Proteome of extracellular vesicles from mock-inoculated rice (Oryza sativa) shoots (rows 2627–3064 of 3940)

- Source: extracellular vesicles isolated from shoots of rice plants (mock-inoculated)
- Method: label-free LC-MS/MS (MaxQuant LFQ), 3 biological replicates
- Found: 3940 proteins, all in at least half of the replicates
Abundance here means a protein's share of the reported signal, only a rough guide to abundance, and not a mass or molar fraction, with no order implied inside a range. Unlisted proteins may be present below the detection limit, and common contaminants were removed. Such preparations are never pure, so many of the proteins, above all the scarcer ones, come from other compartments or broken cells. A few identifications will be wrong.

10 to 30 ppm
gene name	accession	description
a1	Q8L6I3	Plasma membrane ATPase
ABCB25	Q9FNU2	ABC transporter B family member 25
ACT3	Q10AZ4	Actin-3
ADI1	Q0J8M2	Ferredoxin-1, chloroplastic
ALDH5F1	B9F3B6	Succinate-semialdehyde dehydrogenase, mitochondrial
AMI1	Q7XTK3	Amidase 1
APY2	Q6Z4P2	Probable apyrase 2
BIP103	Q762B4	Proton pump-interactor BIP103
CCC1	Q6Z0E2	Cation-chloride cotransporter 1
CHLI	Q53RM0	Magnesium-chelatase subunit ChlI, chloroplastic
CLPB2	Q75GT3	Chaperone protein ClpB2, chloroplastic
CSLH1	Q339N5	Cellulose synthase-like protein H1
DAHPS2	Q75W16	Phospho-2-dehydro-3-deoxyheptonate aldolase 2, chloroplastic
EXPA6	Q9M4X7	Expansin-A6
FH13	Q0D519	Formin-like protein 13
FH16	A3AB67	Formin-like protein 16
FTSH8	Q0DHL4	ATP-dependent zinc metalloprotease FTSH 8, mitochondrial
GER4	Q7F731	Germin-like protein 1-1
GINT1	Q53WK1	Glucosamine inositolphosphorylceramide transferase 1
GLN1-2	P14654	Glutamine synthetase cytosolic isozyme 1-2
GOS2	Q0D5W6	Protein translation factor SUI1 homolog
GRXS7	Q851Y7	Monothiol glutaredoxin-S7, chloroplastic
HCT1	Q0JBZ8	Hydroxycinnamoyltransferase 1
HDH	Q5NAY4	Histidinol dehydrogenase, chloroplastic
HO1	Q69XJ4	Heme oxygenase 1, chloroplastic
IDI2	Q0ITU1	Methylthioribose-1-phosphate isomerase
ILL5	Q7XUA8	IAA-amino acid hydrolase ILR1-like 5
IRL1	Q7XNY1	Plant intracellular Ras-group-related LRR protein 1
IRL3	Q7XK44	Plant intracellular Ras-group-related LRR protein 3
LOC_Os03g02320	Q10SQ6	Os03g0114300 protein
LOC_Os03g04970	Q10RW9	Chaperonin
LOC_Os03g05812	Q10RM9	Expressed protein
LOC_Os03g05920	Q10RL6	FAD binding domain containing protein, expressed
LOC_Os03g06200	Q8LMR0	Phosphoserine aminotransferase
LOC_Os03g06240	Q10RI4	YTH domain-containing family protein
LOC_Os03g11200	Q10Q44	Os03g0210400 protein
LOC_Os03g11560	Q10Q06	Digalactosyldiacylglycerol synthase 2, chloroplastic
LOC_Os03g15540	Q10NR5	HEAT repeat family protein, expressed
LOC_Os03g15940	Q84Q79	LIM-domain protein
LOC_Os03g17010	Q10N90	Os03g0278300 protein
LOC_Os03g17710	Q10N19	Os03g0285900 protein
LOC_Os03g17900	Q10N00	Hydrolase, alpha/beta fold family protein, expressed
LOC_Os03g18020	Q10MY4	Os03g0289400 protein
LOC_Os03g20750	Q10M45	Mitochondrial import receptor subunit TOM40, putative, expressed
LOC_Os03g22140	Q10LP1	Os03g0340700 protein
LOC_Os03g29170	Q7Y0G4	Reticulon-like protein
LOC_Os03g29950	Q75IZ9	Glucose-6-phosphate 1-dehydrogenase
LOC_Os03g44420	Q10G26	Cell division protein ftsZ, putative, expressed
LOC_Os03g46660	Q7Y179	glucan endo-1,3-beta-D-glucosidase
LOC_Os03g48260	Q6AVI7	Expressed protein
LOC_Os03g50080	Q53RK7	peptidylprolyl isomerase
LOC_Os03g50160	Q53RK6	Plantacyanin
LOC_Os03g55280	Q93Y73	aspartate-semialdehyde dehydrogenase
LOC_Os03g56190	Q7XZW4	Cytochrome c oxidase
LOC_Os03g58740	Q10BX5	Expressed protein
LOC_Os03g59740	Q7XZG0	ADP-ribosylation factor
LOC_Os03g60920	Q852B9	Methylase family protein, expressed
LOC_Os03g61680	Q7Y139	Huntingtin interacting protein K, putative, expressed
LOC_Os03g62020	Q75LK0	Harpin-induced protein 1 containing protein
LOC_Os03g62490	Q10AT9	Prohibitin
LOC_Os03g62790	Q75LB9	Os03g0845000 protein
LOC_Os03g64050	Q84M79	Expressed protein
LOC_Os10g07200	Q7G566	Hsp20/alpha crystallin family protein, expressed
LOC_Os10g17454	Q109W0	Os10g0321700 protein
LOC_Os10g22380	Q8S5M6	glutamate--tRNA ligase
LOC_Os10g26050	Q338J4	methionine--tRNA ligase
LOC_Os10g27340	Q109P7	procollagen-proline 4-dioxygenase
LOC_Os10g34670	Q7XD74	Os10g0488100 protein
LOC_Os10g35960	Q337E9	Malic enzyme
LOC_Os10g36350	Q337D8	MSP domain containing protein, expressed
LOC_Os10g36470	Q337D3	Methionine aminopeptidase
LOC_Os10g37230	Q7XCT4	Expressed protein
LOC_Os10g37280	Q7XCS9	Os10g0516800 protein
LOC_Os10g38970	Q8LN31	Expressed protein
LOC_Os11g05556	Q53QG1	signal-recognition-particle GTPase
LOC_Os11g06760	Q2RA28	Expressed protein
LOC_Os11g12050	Q2R8I7	NBS-LRR type disease resistance protein, putative, expressed
LOC_Os11g13810	Q2R859	Non-lysosomal glucosylceramidase
LOC_Os11g25170	Q2R5F6	Os11g0438700 protein
LOC_Os11g26190	Q53JF1	Expressed protein
LOC_Os11g33270	Q2R336	Xyloglucan endotransglucosylase/hydrolase
LOC_Os11g34200	Q2R2Z2	CCAAT transcription factor
LOC_Os11g36060	Q2R2E7	Os11g0568600 protein
LOC_Os11g38900	Q2R1K5	Os11g0602200 protein
LOC_Os11g40100	Q2R176	Os11g0615200 protein
LOC_Os11g41890	Q2R0P4	Os11g0637700 protein
LOC_Os12g07110	Q2QX58	4-coumarate--CoA ligase
LOC_Os12g07780	Q2QWY7	Aspartic proteinase Asp1
LOC_Os12g13320	Q2QVC1	argininosuccinate synthase
LOC_Os12g29760	Q2QQV2	Os12g0482700 protein
LOC_Os12g37510	Q2QNK9	Glycosyltransferase
LOC_Os12g41390	Q2QME7	homocysteine S-methyltransferase
LOC_Os12g41910	Q2QM90	Os12g0613250 protein
MAN1	Q0JKM9	Mannan endo-1,4-beta-mannosidase 1
MDAR2	Q8S3R2	Monodehydroascorbate reductase 2, peroxisomal
MGD1	Q69QJ7	Probable monogalactosyldiacylglycerol synthase 1, chloroplastic
MPK12	Q5Z9J0	Mitogen-activated protein kinase 12
MSRB3	Q6AUK5	Peptide methionine sulfoxide reductase B3, chloroplastic
MST6	Q6Z401	Sugar transport protein MST6
nad5	Q8HCR3	NADH-ubiquinone oxidoreductase chain 5
ndhJ	P0C340	NAD(P)H-quinone oxidoreductase subunit J, chloroplastic
NFYC6	Q9XE33	Nuclear transcription factor Y subunit C-6
NMCP1A	Q0DY81	Nuclear matrix constituent protein 1a
NSHB2/NSHB1/NSHB4/…	O04985	Anaerobic nitrite reductase NSHB2
Os01g0140400	B7EU05	Os01g0140400 protein
Os01g0174100	Q5VR10	Os01g0174100 protein
Os01g0175000	Q94E46	Os01g0175000 protein
Os01g0208600	Q5QNA6	SCAR-like protein 2
Os01g0209800	Q9LD96	Os01g0209800 protein
Os01g0215000	Q0JPM1	Os01g0215000 protein
Os01g0232400	Q5NB64	Os01g0232400 protein
Os01g0239700	Q9ARQ7	non-specific serine/threonine protein kinase
Os01g0276700	Q5NBQ0	Pyruvate kinase
Os01g0355600	Q0JMW7	Os01g0355600 protein
Os01g0513100	Q0JMD4	Probable protein phosphatase 2C 3
Os01g0533000	A0A0P0V3J9	Os01g0533000 protein
Os01g0581300	Q8LJ81	lycopene beta-cyclase
Os01g0618500/Os01g0618400/Os06g0526600	Q0JL73	DEAD-box ATP-dependent RNA helicase 26
Os01g0660300	Q0JKP1	Pyruvate kinase
Os01g0661000	Q0JKN7	CASP-like protein
Os01g0827700	Q941W9	Os01g0827700 protein
Os01g0830100	Q5QLT6	NADH:ubiquinone reductase (non-electrogenic)
Os01g0835000	A0A0P0VA26	Os01g0835000 protein
Os01g0871300	Q5N9Z8	Bifunctional aspartate aminotransferase and glutamate/aspartate-prephenate aminotransferase
Os01g0878800	Q0JH82	Os01g0878800 protein
Os01g0889800	Q0JH17	Os01g0889800 protein
Os01g0916600	Q7F2X8	Os01g0916600 protein
Os01g0921200	A0A0P0VC79	Mannosyl-oligosaccharide glucosidase
Os02g0100700	Q6YU98	Os02g0100700 protein
Os02g0128600	Q6Z6Z4	Os02g0128600 protein
Os02g0137400	A0A0P0VEN2	Os02g0137400 protein
Os02g0178400	P38385	Protein transport protein Sec61 subunit gamma
Os02g0180000	Q6ETK3	Probable protein phosphatase 2C 11
Os02g0187500	Q6ZHS7	Os02g0187500 protein
Os02g0190300	Q6YUU5	Putative multidrug resistance protein
Os02g0207400	A0A0P0VGA0	Glycosyltransferase
Os02g0234500	Q6EUK5	Os02g0234500 protein
Os02g0267000	Q6ERV1	signal peptidase I
Os02g0321800	Q6ER68	Endoplasmic reticulum transmembrane protein
Os02g0462900	A0A0P0VIQ7	Os02g0462900 protein
Os02g0474700	Q6K6G8	Os02g0474700 protein
Os02g0538000	Q6ER90	threonine--tRNA ligase
Os02g0580900	Q6EP35	Os02g0580900 protein
Os02g0582100	B9F0R9	Os02g0582100 protein
Os02g0600200	Q6K5H8	Os02g0600200 protein
Os02g0602500	Q6K5F4	Os02g0602500 protein
Os02g0611400	Q6K643	Os02g0611400 protein
Os02g0652300	Q6H8H7	Os02g0652300 protein
Os02g0705400	Q6Z2G8	Os02g0705400 protein
Os02g0709800	Q5SMT0	TBC1 domain family member 15
Os02g0720600	Q6Z674	Os02g0720600 protein
Os02g0767700	Q6Z302	Os02g0767700 protein
Os02g0810450	B9F460	Diphthine--ammonia ligase
Os02g0812400	Q6K3F7	Translation initiation factor eIF2B subunit epsilon
Os02g0813350	Q6K3E9	Os02g0813350 protein
Os03g0310500	Q0DSF8	Os03g0310500 protein
Os03g0320800	A0A0P0VWT6	non-specific serine/threonine protein kinase
Os03g0397700	A0A0N7KHE3	Os03g0397700 protein
Os03g0626200	B9F9T3	Os03g0626200 protein
Os03g0663500	Q0DPU1	Os03g0663500 protein
Os03g0666100	A0A0P0W117	Os03g0666100 protein
Os03g0710900	A0A0N7KHX3	Protein CASP
Os03g0773700	Q0DN56	non-specific serine/threonine protein kinase
Os03g0833100	Q0DM18	Os03g0833100 protein
Os04g0102500	Q7XTB5	Os04g0102500 protein
Os04g0105700	Q84VC9	Os04g0105700 protein
Os04g0106400	Q7X6P0	Os04g0106400 protein
Os04g0165400	Q7XS61	Os04g0165400 protein
Os04g0212200	A0A0P0W7J0	Os04g0212200 protein
Os04g0244400	Q7XW88	Prostaglandin E synthase 2
Os04g0376300	Q0JDU3	3-oxoacyl-[acyl-carrier-protein] reductase
Os04g0382700	Q7XVC4	Vacuolar protein sorting-associated protein 11 homolog
Os04g0388900	Q0JDN9	Os04g0388900 protein
Os04g0412900	Q7X6L6	Os04g0412900 protein
Os04g0419700	Q7XQX5	Receptor-like serine/threonine-protein kinase
Os04g0445700	Q0JCW9	3-oxoacyl-[acyl-carrier-protein] synthase
Os04g0480100	B7FAA5	Os04g0480100 protein
Os04g0492400	Q7X8M4	Os04g0492400 protein
Os04g0504000	A0A0P0WCD3	adenine phosphoribosyltransferase
Os04g0530400	Q7X7I8	Os04g0530400 protein
Os04g0539800	Q7XR93	Os04g0539800 protein
Os04g0569300	Q7XRW9	RHOMBOID-like protein
Os04g0608100	Q0JAB2	Os04g0608100 protein
Os04g0641000	A0A0P0WFD3	DNA-directed RNA polymerase subunit beta
Os04g0649900	Q7XMQ4	Os04g0649900 protein
Os04g0665800	Q84P62	Os04g0665800 protein
Os04g0689400	Q7XST7	Os04g0689400 protein
Os05g0107600	Q0DLD4	Os05g0107600 protein
Os05g0111200	Q65XV6	Os05g0111200 protein
Os05g0137200	Q5KQM4	Os05g0137200 protein
Os05g0162000	Q75IS1	Peroxidase
Os05g0189300	Q60DA3	Os05g0189300 protein
Os05g0190300	Q5KQB4	Os05g0190300 protein
Os05g0314100	Q5WMV0	Small nuclear ribonucleoprotein Sm D2
Os05g0318700	A0A0P0WKX1	non-specific serine/threonine protein kinase
Os05g0337400	A0A0P0WL76	Os05g0337400 protein
Os05g0355400	Q5W6Y8	Os05g0355400 protein
Os05g0410200	Q6J657	Cell death associated protein
Os05g0438800	Q75HX0	Actin
Os05g0455700	Q60EM2	uracil phosphoribosyltransferase
Os05g0458100	Q65XG1	peptidylprolyl isomerase
Os05g0490700	Q6F322	Os05g0490700 protein
Os05g0490800	Q6F321	Proteasome subunit alpha type
Os05g0494500	Q65X78	Os05g0494500 protein
Os05g0526800	Q65X86	Glycosyltransferase
Os05g0527800	Q65XD0	Glycosyltransferase
Os05g0529600	A0A0P0WQ51	Os05g0529600 protein
Os05g0536400	B9FLB9	Os05g0536400 protein
Os05g0543400	Q65XM9	Os05g0543400 protein
Os05g0566900	Q688W7	Os05g0566900 protein
Os05g0583100	Q0DFL5	Os05g0583100 protein
Os05g0594800	Q5TKG0	Os05g0594800 protein
Os06g0103400	Q8H632	Os06g0103400 protein
Os06g0109600	Q5VRN0	UMP-CMP kinase 1
Os06g0129300	Q658H7	Os06g0129300 protein
Os06g0133900	A0A0N7KLH2	3-phosphoshikimate 1-carboxyvinyltransferase
Os06g0172800	A0A0P0WT49	galactinol--sucrose galactosyltransferase
Os06g0288100	Q5VMI1	Os06g0288100 protein
Os06g0301300	A0A0N7KLZ4	Os06g0301300 protein
Os06g0327300	Q69PS6	Thioredoxin reductase NTRA
Os06g0332800	Q69WH2	Os06g0332800 protein
Os06g0486800	Q9SXP2	Formate dehydrogenase 1, mitochondrial
Os06g0574200	Q5Z7K5	RING-type E3 ubiquitin transferase
Os06g0632200	Q67VM2	tryptophan synthase
Os06g0651600	Q67UP9	Probable protein phosphatase 2C 58
Os06g0668200	Q655T1	Phosphoglycerate kinase
Os06g0712200	Q5Z802	Os06g0712200 protein
Os06g0727400	Q5Z7P1	non-specific serine/threonine protein kinase
Os07g0105800	A0A0P0X1T3	Os07g0105800 protein
Os07g0108300	Q69UU3	Alanine aminotransferase 2
Os07g0158300	A0A0P0X2H7	Os07g0158300 protein
Os07g0169600	Q69LD9	Os07g0169600 protein
Os07g0211800	B7EB72	Os07g0211800 protein
Os07g0236800	Q8H430	Os07g0236800 protein
Os07g0490400	Q7XHR0	peptidylprolyl isomerase
Os07g0501800	Q6ZII6	Os07g0501800 protein
Os07g0503500	A0A0N7KNH8	Glycosyltransferase
Os07g0531600	Q8GVN6	Os07g0531600 protein
Os07g0534000	A0A0P0X7D0	Os07g0534000 protein
Os07g0573300	Q6ZL20	Os07g0573300 protein
Os07g0604500	Q6Z4G6	Os07g0604500 protein
Os07g0617800	Q0D4M5	alanine transaminase
Os07g0622700	Q7XI46	Os07g0622700 protein
Os07g0626800	Q0D4G9	Os07g0626800 protein
Os08g0103400	A0A0P0XAP5	S-acyltransferase
Os08g0124000	Q6YX22	non-specific serine/threonine protein kinase
Os08g0248100	Q6Z0A9	Receptor kinase-like protein Xa21
Os08g0266300	A0A0P0XEB3	Os08g0266300 protein
Os08g0267300	Q6YTJ6	Os08g0267300 protein
Os08g0375400	Q6ZDJ2	Dirigent protein
Os08g0378900	Q8H2V6	Thioredoxin-like protein CITRX, chloroplastic
Os08g0385900	Q6YW54	Os08g0385900 protein
Os08g0407200	Q6Z9X3	Os08g0407200 protein
Os08g0414600	Q6Z549	Os08g0414600 protein
Os08g0447000	Q6ZAA5	D-3-phosphoglycerate dehydrogenase
Os08g0476300	Q6ZG50	Os08g0476300 protein
Os08g0487800	Q6ZCV7	Os08g0487800 protein
Os08g0496900	Q9XGQ5	Transmembrane 9 superfamily member
Os08g0532400	Q6YZD9	Os08g0532400 protein
Os08g0545000	Q6ZBH4	Os08g0545000 protein
Os08g0557100	Q6ZJ16	Os08g0557100 protein
Os08g0559000	Q6YZI4	Os08g0559000 protein
Os09g0133200	Q6K447	Os09g0133200 protein
Os09g0266000	Q67TV4	Os09g0266000 protein
Os09g0272900	Q6H4Y5	Os09g0272900 protein
Os09g0277800	Q6H5J0	Enoyl-[acyl-carrier-protein] reductase [NADH] 2, chloroplastic
Os09g0439700	Q69P89	Os09g0439700 protein
Os09g0440200	Q69P85	Os09g0440200 protein
Os09g0503100	Q0J0N7	Os09g0503100 protein
Os09g0512700	Q0J0F7	Os09g0512700 protein
Os09g0521500	Q64MA8	Os09g0521500 protein
Os09g0533100	Q0J035	Pantothenate kinase 2
Os09g0558000	Q653S3	Probable protein phosphatase 2C 70
Os09g0565500	A0A0P0XRC0	Os09g0565500 protein
Os09g0572900	Q650Z3	Os09g0572900 protein
Os10g0481400	B9G6A7	Os10g0481400 protein
Os10g0489200	Q0IWT4	DNA ligase
Os11g0539800	Q0ISB6	Xaa-Pro aminopeptidase
Os11g0573000	A0A0P0Y3W8	ubiquitinyl hydrolase 1
OsAHL2	A1A6F0	AT-hook motif nuclear-localized protein
OsASL1	Q10MK5	Argininosuccinate lyase
OSJNBa0049B20.25	Q9XHW8	Germin-like protein
OSK1	Q852Q2	Serine/threonine protein kinase OSK1
OsSPDS2	Q7XAP2	Aminopropyl transferase
P0618H09.20-1	Q6ZDX3	Os07g0675000 protein
P0784G04.3	Q5JJM6	Os01g0367100 protein
PHI-1	Q6Z7W3	Protein PHOSPHATE-INDUCED 1 homolog
PIPK1	Q6EX42	Phosphatidylinositol 4-phosphate 5-kinase 1
PP2A3	Q0E2S4	Serine/threonine-protein phosphatase PP2A-3 catalytic subunit
RFC4	Q7XRX1	Replication factor C subunit 4
rpl33	P0C457	Large ribosomal subunit protein bL33c
RPS17	Q9ZST1	Small ribosomal subunit protein uS17c
RSZP21	Q6K4N0	Serine/arginine-rich splicing factor RSZ21
SBE1	Q01401	1,4-alpha-glucan-branching enzyme, chloroplastic/amyloplastic
SIT2/SIT1	Q7XUN6	L-type lectin-domain containing receptor kinase SIT2
SLM1	Q6Z8Z7	hydroperoxide dehydratase
SPL6	Q75LH6	Squamosa promoter-binding-like protein 6
SPS2/SPS3	Q75HZ9	Solanesyl-diphosphate synthase 2, chloroplastic
SRP19	P49964	Signal recognition particle 19 kDa protein
SSI2	Q8S059	Stearoyl-[acyl-carrier-protein] 9-desaturase 2, chloroplastic
TUBB3	Q40665	Tubulin beta-3 chain
UGLYAH	Q7F1K9	Probable (S)-ureidoglycine aminohydrolase
VPS9A	Q10NQ3	Vacuolar protein sorting-associated protein 9A
WDL1	Q7XXR3	GDSL esterase/lipase WDL1
YSL13	Q7XKF4	Probable metal-nicotianamine transporter YSL13

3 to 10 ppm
gene	accession	protein
49D11.15	Q8S3R7	Os02g0707900 protein
ABCG48	Q8GU84	ABC transporter G family member 48
AGO2	Q7XTS4	Protein argonaute 2
ARP4	Q6ZJW9	Actin-related protein 4
CYL3	Q0J6H8	Cyclase-like protein 3
CYP74A1	Q7Y0C8	Allene oxide synthase 1, chloroplastic
D14	Q10QA5	Strigolactone esterase D14
DBB1	Q6L4S0	DNA damage-binding protein 1
EGY1	Q852K0	Probable zinc metalloprotease EGY1, chloroplastic
EGY2	Q0JQS5	Probable zinc metalloprotease EGY2, chloroplastic
EXPA10	Q7XUD0	Expansin-A10
G1L6	Q6K5X1	Protein G1-like6
G1L7/G1L8/G1L9	Q941W1	Protein G1-like7
GYRA	Q7XZF7	Probable DNA gyrase subunit A, chloroplastic/mitochondrial
ISPH	Q6AVG6	4-hydroxy-3-methylbut-2-enyl diphosphate reductase, chloroplastic
KIN4A	Q6YUL8	Kinesin-like protein KIN-4A
LIP1	Q5VP33	Os06g0148200 protein
LOC_Os03g01150	Q10T53	Os03g0101100 protein
LOC_Os03g07910	Q10R10	Hydrolase, carbon-nitrogen family protein, expressed
LOC_Os03g14050	Q10P75	Os03g0244200 protein
LOC_Os03g15920	Q10NL7	Expressed protein
LOC_Os03g19250	Q10MK9	4-coumarate--CoA ligase
LOC_Os03g19960	Q10MC6	RNA helicase
LOC_Os03g24060	Q10L89	Mitochondrial fission 1 protein
LOC_Os03g47790	Q7Y011	Serine/threonine protein phosphatase 2A regulatory subunit
LOC_Os03g52040	Q10DG3	Os03g0730400 protein
LOC_Os03g53220	Q84MP1	U5 small nuclear ribonucleoprotein 200 kDa helicase
LOC_Os03g62850	Q75LB3	4-coumarate--CoA ligase
LOC_Os10g04620	Q33B71	Hydrolase, alpha/beta fold family protein, putative, expressed
LOC_Os10g30600	Q7XE14	non-specific serine/threonine protein kinase
LOC_Os10g32300	Q337M8	Os10g0460900 protein
LOC_Os10g33720	Q9AV02	Methyltransferase
LOC_Os10g36780	Q337C4	Os10g0511600 protein
LOC_Os10g38360	Q945W6	glutathione transferase
LOC_Os11g06860	Q53JH1	Expressed protein
LOC_Os11g07830	Q53NQ9	Dirigent protein
LOC_Os12g05650	Q2QXL3	ACT domain-containing protein ACR
LOC_Os12g09620	Q2QWE5	Expressed protein
LOC_Os12g44390	Q2QLI0	Os12g0641500 protein
mdr11	Q8GU75	MDR-like ABC transporter
MRS2-I	Q10D38	Magnesium transporter MRS2-I
NFYB2	Q5QMG3	Nuclear transcription factor Y subunit B-2
Os01g0134900	B9EZD5	Os01g0134900 protein
Os01g0231800	A0A0P0V044	Os01g0231800 protein
Os01g0510600	Q8LRH2	Os01g0510600 protein
Os01g0681900	Q0JKD0	Glutamate synthase 1 [NADH], chloroplastic
Os01g0716200	Q5JMB8	Os01g0716200 protein
Os01g0754100	Q5JML8	DNA-binding protein
Os01g0758300	Q5JLS6	phosphoenolpyruvate carboxylase
Os01g0814900	Q5N760	NADH-cytochrome b5 reductase
Os01g0929100	Q5JK31	Os01g0929100 protein
Os01g0942900	B7FA83	Os01g0942900 protein
Os01g0959900	Q5JN29	Os01g0959900 protein
Os02g0117100	Q6ZGM0	Os02g0117100 protein
Os02g0130300	Q6ZGA0	Os02g0130300 protein
Os02g0135600	Q6Z0Z1	Os02g0135600 protein
Os02g0141300	Q6YX79	Os02g0141300 protein
Os02g0224200	Q0E2P1	Serine/threonine protein phosphatase 2A 55 kDa regulatory subunit B beta isoform
Os02g0230100	Q6H527	Os02g0230100 protein
Os02g0456800	Q6K3A0	Os02g0456800 protein
Os02g0478900	A0A0P0VIZ4	Os02g0478900 protein
Os02g0497700	Q6K925	Os02g0497700 protein
Os02g0511600	Q6K781	Os02g0511600 protein
Os02g0575500	Q69S79	Os02g0575500 protein
Os02g0704800	Q6YVI0	ornithine carbamoyltransferase
Os02g0725100	B7EW17	Os02g0725100 protein
Os02g0810100	Q6KA74	Os02g0810100 protein
Os02g0822200	Q6K6Z5	Ubiquitin carboxyl-terminal hydrolase
Os02g0831800	Q6K969	Homoserine kinase
Os03g0143800	A0A0P0VSX5	Os03g0143800 protein
Os03g0179900	Q8H016	Probable lipoxygenase 6
Os03g0291500	Q10MX3	Asparagine synthetase [glutamine-hydrolyzing] 1
Os03g0617900	Q6AV34	Probable N-acetyl-gamma-glutamyl-phosphate reductase, chloroplastic
Os03g0690000	Q6AVK1	Costars family protein
Os04g0430000	Q0JD58	non-specific serine/threonine protein kinase
Os04g0434900	A0A0P0WAQ1	Os04g0434900 protein
Os04g0464500	Q0JCK5	Os04g0464500 protein
Os04g0469500	A0A0P0WBF4	Os04g0469500 protein
Os04g0529500	A0A0P0WCN4	protein-serine/threonine phosphatase
Os04g0550500	Q7XU28	acetylglutamate kinase
Os04g0555600	A0A0N7KJH4	Os04g0555600 protein
Os04g0601400	Q7X806	Os04g0601400 protein
Os05g0101200	Q9FW35	Peroxisomal membrane protein PEX14
Os05g0110300	A0A0N7KK10	Os05g0110300 protein
Os05g0115900	Q65XA2	Beta-hexosaminidase
Os05g0136900	Q75L39	Os05g0136900 protein
Os05g0207700	Q60EZ1	Os05g0207700 protein
Os05g0392050	A0A0P0WM13	Os05g0392050 protein
Os05g0406800	Q6L550	non-specific serine/threonine protein kinase
Os05g0455600	B7E4Q0	PRA1 family protein
Os05g0499600	Q6AUW7	Glycosyltransferase
Os05g0559900	Q6AT30	Os05g0559900 protein
Os06g0167500	Q5VRG4	non-specific serine/threonine protein kinase
Os06g0210400	Q69TX5	non-specific serine/threonine protein kinase
Os06g0214800	Q69Y18	Os06g0214800 protein
Os06g0489500	Q67VW4	tRNA(adenine(34)) deaminase
Os06g0538200	A0A0P0WXX3	Os06g0538200 protein
Os06g0559500	Q5Z7F8	Os06g0559500 protein
Os06g0573600	Q5Z7L0	Beta-galactosidase 9
Os06g0653800	Q67WC9	Os06g0653800 protein
Os06g0730600	Q5Z417	Prolyl endopeptidase
Os07g0463400	Q7XIK9	RING-type E3 ubiquitin transferase
Os07g0501600	A0A0P0X6H7	Os07g0501600 protein
Os07g0526400	Q6Z4M0	Os07g0526400 protein
Os07g0539100	Q6YVU7	Os07g0539100 protein
Os07g0586500	Q0D529	Os07g0586500 protein
Os07g0632600	Q7XI55	Os07g0632600 protein
Os07g0639600	Q8GVF6	Os07g0639600 protein
Os07g0643100	Q8H5P9	Os07g0643100 protein
Os08g0102700	Q69U64	Os08g0102700 protein
Os08g0127600	Q6ZK49	Os08g0127600 protein
Os08g0152600	Q7EYH4	Os08g0152600 protein
Os08g0162000	B7F4V5	Transmembrane 9 superfamily member
Os08g0205900	Q6ZCF0	Probable gamma-aminobutyrate transaminase 3, mitochondrial
Os08g0451000	Q6ZLF0	Conserved oligomeric Golgi complex subunit 3
Os08g0470200	A0A0P0XHC5	Os08g0470200 protein
Os08g0566400	Q6Z1P3	Os08g0566400 protein
Os09g0279500	Q6H443	Small ribosomal subunit protein cS22
Os09g0509000	Q0J0H6	Os09g0509000 protein
Os09g0530000	Q69NF7	Os09g0530000 protein
Os10g0443200	Q0IXE8	Os10g0443200 protein
Os10g0467900	A0A0P0XVI7	non-specific serine/threonine protein kinase
Os10g0516300	Q337B8	Electron transfer flavoprotein-ubiquinone oxidoreductase, mitochondrial
Os11g0210600	Q0ITW6	Os11g0210600 protein
Os11g0588600	C7J9B9	Os11g0588600 protein
Os12g0225200	A0A0P0Y8A9	Os12g0225200 protein
Os12g0283800	Q0INW6	Os12g0283800 protein
Os12g0285100	A0A0P0Y944	Os12g0285100 protein
Os12g0641100	Q0ILJ6	Os12g0641100 protein
OSJNBb0004A17.4	Q7XPI5	OSJNBb0004A17.4 protein
P0784G04.10-1	Q5JJM1	Os01g0367400 protein
PETs	Q2QP54	Polyprotein of EF-Ts, chloroplastic
SPP	Q69TY5	Stromal processing peptidase, chloroplastic